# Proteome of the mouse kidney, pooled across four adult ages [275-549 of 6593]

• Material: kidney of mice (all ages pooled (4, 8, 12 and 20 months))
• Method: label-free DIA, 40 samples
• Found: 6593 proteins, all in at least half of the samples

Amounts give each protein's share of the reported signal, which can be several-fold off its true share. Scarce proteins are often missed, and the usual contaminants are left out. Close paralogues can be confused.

gene	protein id	abundance (%)	detected in
Msra	Q9D6Y7	0.071	40/40
Phb2	O35129	0.07	40/40
Lactb2	Q99KR3	0.07	40/40
Rps4x	P62702	0.07	40/40
Mup2	P11589	0.069	40/40
Rps27a	P62983	0.069	40/40
Ces2c	Q91WG0	0.069	40/40
Taldo1	Q93092	0.069	40/40
Shmt2	Q9CZN7	0.069	40/40
Ndufa13	Q9ERS2	0.069	40/40
Uqcrh	P99028	0.069	40/40
Ndufb8	Q9D6J5	0.069	40/40
Vdac3	Q60931	0.069	40/40
Idh3g	P70404	0.068	40/40
Slc25a10	Q9QZD8	0.068	40/40
Ndufb10	Q9DCS9	0.068	40/40
Eci1	P42125	0.068	40/40
Chdh	Q8BJ64	0.068	40/40
Slc25a11	Q9CR62	0.068	40/40
Amacr	O09174	0.067	40/40
Dhrs4	Q99LB2	0.067	40/40
Cryzl2	Q3UNZ8	0.067	40/40
Ndufb3	Q9CQZ6	0.067	40/40
Rab1b	Q9D1G1	0.066	40/40
H2ac20/Hist2h2aa1	Q64523	0.066	40/40
Etfdh	Q921G7	0.066	40/40
Nme2	Q01768	0.066	40/40
Aass	Q99K67	0.066	40/40
Phb1	P67778	0.066	40/40
Ndufs2	Q91WD5	0.066	40/40
Sdhd	Q9CXV1	0.066	40/40
P4hb	P09103	0.065	40/40
Bpnt1	Q9Z0S1	0.065	40/40
Lypla1	P97823	0.065	40/40
Map3k19	E9Q3S4	0.065	40/40
Cpt1a	P97742	0.065	40/40
Auh	Q9JLZ3	0.065	40/40
Nipsnap1	O55125	0.065	40/40
Rps18	P62270	0.065	40/40
Gna13	P27601	0.064	40/40
Mep1b	Q61847	0.064	40/40
Bcat2	O35855	0.064	40/40
Acaa1b	Q8VCH0	0.064	40/40
Dao	P18894	0.064	40/40
Abat	P61922	0.063	40/40
Tf	Q921I1	0.063	40/40
Gk	Q64516	0.062	40/40
S100a11	P50543	0.062	40/40
Ephx2	P34914	0.062	40/40
Hmgb1	P63158	0.062	40/40
Macroh2a1	Q9QZQ8	0.062	40/40
Rps26	P62855	0.061	40/40
Sult1d1	Q3UZZ6	0.061	40/40
Akr7a2	Q8CG76	0.061	40/40
Emb	P21995	0.06	40/40
Hsd17b4	P51660	0.06	40/40
Dbt	P53395	0.06	40/40
Rab11b	P46638	0.059	40/40
Mthfd1	Q922D8	0.059	40/40
Rpl14	Q9CR57	0.059	40/40
Hnrnpu	Q8VEK3	0.059	40/40
Gstt1	Q64471	0.058	40/40
Gstz1	Q9WVL0	0.058	40/40
Slc25a13	Q9QXX4	0.058	40/40
Pcbp1	P60335	0.058	40/40
Hsd17b10	O08756	0.058	40/40
Rap1b	Q99JI6	0.058	40/40
Idh3b	Q91VA7	0.058	40/40
Bdh2	Q8JZV9	0.057	40/40
Rpsa	P14206	0.057	40/40
Gstt2	Q61133	0.057	40/40
Immt	Q8CAQ8	0.057	40/40
Cfl1	P18760	0.057	40/40
Cyb5b	Q9CQX2	0.056	40/40
Rpl18	P35980	0.056	40/40
Pcca	Q91ZA3	0.056	40/40
Gss	P51855	0.056	40/40
Cdc42	P60766	0.055	40/40
Xylb	Q3TNA1	0.054	40/40
Slc4a4	O88343	0.054	40/40
Rpl19	P84099	0.054	40/40
Sptbn1	Q62261	0.054	40/40
Ndufb1	P0DN34	0.054	40/40
Rpl6	P47911	0.054	40/40
Ndufb9	Q9CQJ8	0.054	40/40
Acsm1	Q91VA0	0.053	40/40
Asl	Q91YI0	0.053	40/40
Rpl8	P62918	0.053	40/40
Csad	Q9DBE0	0.053	40/40
Rps6	P62754	0.053	40/40
Canx	P35564	0.053	40/40
Rpl3	P27659	0.053	40/40
Fahd1	Q8R0F8	0.052	40/40
Gstk1	Q9DCM2	0.052	40/40
Atox1	O08997	0.052	40/40
Aifm1	Q9Z0X1	0.052	40/40
Ndufa9	Q9DC69	0.052	40/40
Hsp90aa1	P07901	0.052	40/40
Ran	P62827	0.051	40/40
Kyat3	Q71RI9	0.051	40/40
Mpv17l	Q99MS3	0.051	40/40
Hnrnpa3	Q8BG05	0.051	40/40
Rpl22	P67984	0.051	40/40
Acsl1	P41216	0.051	40/40
Ndufa7	Q9Z1P6	0.051	40/40
Hgd	O09173	0.051	40/40
Sptan1	P16546	0.05	40/40
Rtn3	Q9ES97	0.05	40/40
Gm2a	Q60648	0.05	40/40
Chchd3	Q9CRB9	0.05	40/40
Hk1	P17710	0.05	40/40
Ces1d	Q8VCT4	0.05	40/40
Pah	P16331	0.05	40/40
Ak3	Q9WTP7	0.05	40/40
Got1	P05201	0.05	40/40
Myh9	Q8VDD5	0.05	40/40
Ptges3	Q9R0Q7	0.049	40/40
Ndufb4	Q9CQC7	0.049	40/40
Qdpr	Q8BVI4	0.049	40/40
Rpl10a	P53026	0.049	40/40
Pccb	Q99MN9	0.049	40/40
Cda	P56389	0.049	40/40
Sdhc	Q9CZB0	0.049	40/40
Ndufs8	Q8K3J1	0.048	40/40
Rps25	P62852	0.048	40/40
Vim	P20152	0.048	40/40
Acss1	Q99NB1	0.048	40/40
Ndufa2	Q9CQ75	0.048	40/40
Mtatp8	P03930	0.048	40/40
Serpina1c	Q00896	0.048	40/40
Gstm5	P48774	0.048	40/40
Atp6v1g1	Q9CR51	0.048	40/40
Arhgdia	Q99PT1	0.048	40/40
Gcdh	Q60759	0.048	40/40
Rpl32	P62911	0.047	40/40
Ndufb2	Q9CPU2	0.047	40/40
Abcg2	Q7TMS5	0.047	40/40
Mccc2	Q3ULD5	0.047	40/40
Ndufa5	Q9CPP6	0.047	40/40
Tubb5	P99024	0.047	40/40
Hsp90b1	P08113	0.047	40/40
Mccc1	Q99MR8	0.047	40/40
Rps13	P62301	0.047	40/40
Ndufa12	Q7TMF3	0.046	40/40
Sqor	Q9R112	0.046	40/40
Aldh8a1	Q8BH00	0.046	40/40
Me1	P06801	0.045	40/40
Ndufs4	Q9CXZ1	0.045	40/40
Ca4	Q64444	0.045	40/40
Rpl10	Q6ZWV3	0.045	40/40
Eif4a1	P60843	0.045	40/40
Slc5a2	Q923I7	0.045	40/40
Rps8	P62242	0.045	40/40
Rps3a	P97351	0.045	40/40
Hnrnpk	P61979	0.045	40/40
Hykk	Q5U5V2	0.045	40/40
Rpl36	P47964	0.045	40/40
Spr	Q64105	0.044	40/40
Naxe	Q8K4Z3	0.044	40/40
Mgst3	Q9CPU4	0.044	40/40
Clybl	Q8R4N0	0.044	40/40
Gpx4	O70325	0.044	40/40
Iah1	Q9DB29	0.044	40/40
Mtco1	P00397	0.044	40/40
Oat	P29758	0.043	40/40
Gnb1	P62874	0.043	40/40
Rpl7a	P12970	0.043	40/40
Miox	Q9QXN5	0.043	40/40
Slc23a1	Q9Z2J0	0.043	40/40
Sfxn1	Q99JR1	0.043	40/40
Rpl28	P41105	0.042	40/40
Rpl13a	P19253	0.042	40/40
Dpep1	P31428	0.042	40/40
Rps27	Q6ZWU9	0.042	40/40
Adk	P55264	0.042	40/40
Echdc2	Q3TLP5	0.042	40/40
Cth	Q8VCN5	0.041	40/40
Ctsb	P10605	0.041	40/40
Crot	Q9DC50	0.041	40/40
Cltb	Q6IRU5	0.041	40/40
Rpl35a	O55142	0.041	40/40
Pbld1	Q9DCG6	0.041	40/40
Ndufb5	Q9CQH3	0.041	40/40
Aspdh	Q9DCQ2	0.041	40/40
Rpl12	P35979	0.041	40/40
Rab10	P61027	0.041	40/40
Rps21	Q9CQR2	0.041	40/40
Rps2	P25444	0.041	40/40
Rpl35	Q6ZWV7	0.041	40/40
Vcp	Q01853	0.041	40/40
Myl12b	Q3THE2	0.041	40/40
Tst	P52196	0.041	40/40
Atp6v0d1	P51863	0.04	40/40
Ndufab1	Q9CR21	0.04	40/40
Rpl34	Q9D1R9	0.04	40/40
Arf1	P84078	0.04	40/40
Rps3	P62908	0.04	40/40
H2az1/H2az2	P0C0S6	0.04	40/40
Samm50	Q8BGH2	0.04	40/40
Rps5	P97461	0.039	40/40
Gykl1	Q8C635	0.039	39/40
Slc22a1	O08966	0.039	40/40
Clta	O08585	0.039	40/40
Suox	Q8R086	0.039	40/40
Por	P37040	0.039	40/40
Slc3a2	P10852	0.039	40/40
Rpl27a	P14115	0.039	40/40
Rps15a	P62245	0.038	40/40
Rpl36a	P83882	0.038	40/40
Eci2	Q9WUR2	0.038	40/40
Rack1	P68040	0.038	40/40
Susd2	Q9DBX3	0.038	40/40
Rpl4	Q9D8E6	0.038	40/40
Ndufv2	Q9D6J6	0.038	40/40
Nipsnap2	O55126	0.038	40/40
Rps14	P62264	0.037	40/40
Anp32a	O35381	0.037	40/40
Ppib	P24369	0.037	40/40
Dstn	Q9R0P5	0.037	40/40
Apoo	Q9DCZ4	0.037	40/40
Eef1b	O70251	0.037	40/40
Cpt2	P52825	0.037	40/40
Rpl23	P62830	0.037	40/40
Ptms	Q9D0J8	0.036	40/40
Ndufs7	Q9DC70	0.036	40/40
Calu	O35887	0.036	40/40
Ahcyl2	Q68FL4	0.036	40/40
Thnsl2	Q80W22	0.036	40/40
Rpl26	P61255	0.036	40/40
Ube2v2	Q9D2M8	0.036	40/40
Ethe1	Q9DCM0	0.036	40/40
Bsg	P18572	0.035	40/40
Ppa2	Q91VM9	0.035	40/40
Tpm3	P21107	0.035	40/40
Vcl	Q64727	0.035	40/40
Acox2	Q9QXD1	0.035	40/40
Cmbl	Q8R1G2	0.035	40/40
Apoa1	Q00623	0.035	40/40
Abcd3	P55096	0.035	40/40
Lmna	P48678	0.035	40/40
Umod	Q91X17	0.035	40/40
Glo1	Q9CPU0	0.035	40/40
Rplp0	P14869	0.035	40/40
Gsn	P13020	0.035	40/40
Rab5c	P35278	0.035	40/40
Pdxk	Q8K183	0.035	40/40
Ddah1	Q9CWS0	0.035	40/40
Mtch2	Q791V5	0.035	40/40
Sfn	O70456	0.035	40/40
Mup17	B5X0G2	0.034	40/40
Fmo1	P50285	0.034	40/40
Acadsb	Q9DBL1	0.034	40/40
Ndufa6	Q9CQZ5	0.034	40/40
Npm1	Q61937	0.034	40/40
Ftl1	P29391	0.034	40/40
Coasy	Q9DBL7	0.034	40/40
Ca3	P16015	0.034	40/40
Sri	Q6P069	0.034	40/40
Eef1d	P57776	0.034	40/40
Dglucy	Q8BH86	0.034	40/40
Arpc3	Q9JM76	0.034	40/40
Haao	Q78JT3	0.034	40/40
Krt18	P05784	0.034	40/40
Ndufa1	O35683	0.034	40/40
Clic4	Q9QYB1	0.034	40/40
Hsd11b2	P51661	0.034	40/40
Rpl15	Q9CZM2	0.033	40/40
Psmc5	P62196	0.033	40/40
Pdia4	P08003	0.033	40/40
Arpc4	P59999	0.033	40/40
Rpl21	O09167	0.033	40/40
Acad8	Q9D7B6	0.033	40/40
Rps11	P62281	0.033	40/40
Slc25a20	Q9Z2Z6	0.033	40/40
Aldh5a1	Q8BWF0	0.033	40/40